Title: PODXL (Podocalyxin), Macaca mulatta

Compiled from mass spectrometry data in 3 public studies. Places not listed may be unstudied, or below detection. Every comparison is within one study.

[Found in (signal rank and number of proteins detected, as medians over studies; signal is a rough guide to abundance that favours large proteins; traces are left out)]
lung	#680 of 6200 (1 study)
fallopian tube	#1200 of 6400 (1 study)
thyroid gland	#1100 of 5000 (1 study)
seminal plasma	#770 of 1600 (1 study)
heart	#1200 of 3300 (1 study)
kidney	#1700 of 5900 (1 study)
uterus	#2100 of 4800 (1 study)
duodenum	#2600 of 5900 (1 study)
spleen	#2800 of 6400 (1 study)
ovary	#2600 of 4400 (1 study)
skin of back	#3100 of 5300 (1 study)
supramarginal gyrus	#3300 of 6200 (1 study)
frontal pole	#3400 of 6000 (1 study)
adrenal gland	#3800 of 7100 (1 study)
stomach	#3800 of 6600 (1 study)
ileocecum	#3400 of 5300 (1 study)
cecum	#3800 of 6500 (1 study)

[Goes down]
gestation day 110 vs day 85 [albumin-depleted amniotic fluid from pregnant rhesus macaques]: 2.2-fold (n=7)
gestation day 135 vs day 85 [albumin-depleted amniotic fluid from pregnant rhesus macaques]: 1.9-fold (n=7)